**Uncharacterized protein (NVIE_016740) in Nitrososphaera viennensis [A0A060HS03]**

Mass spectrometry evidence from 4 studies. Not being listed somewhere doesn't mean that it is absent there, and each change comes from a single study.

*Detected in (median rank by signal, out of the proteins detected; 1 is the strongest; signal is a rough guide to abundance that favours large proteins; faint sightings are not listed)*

cultured cells [no. 12 of 1100 (2 studies, 8 to 17)]

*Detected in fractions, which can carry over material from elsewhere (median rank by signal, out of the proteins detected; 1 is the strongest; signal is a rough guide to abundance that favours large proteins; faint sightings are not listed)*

cultured cells, membranes [no. 1 of 530 (1 study)]
cultured cells, acid-extracted chromatin proteins [no. 1 of 97 (1 study)]

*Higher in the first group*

0.1 mM vs 2 mM inorganic carbon, with catalase, in Nitrososphaera viennensis strain EN76 cultures: 1.7x (n=9)